**mtm1 (myotubularin 1) in Danio rerio [ENSDARP00000125098]**

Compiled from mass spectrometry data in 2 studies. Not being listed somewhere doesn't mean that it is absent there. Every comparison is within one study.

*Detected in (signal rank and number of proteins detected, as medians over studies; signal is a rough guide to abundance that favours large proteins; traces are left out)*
- atrium — rank 3000 of 5300 (1 study)
- larval trunk — rank 3800 of 6800 (1 study)
- ventricle — rank 3300 of 5000 (1 study)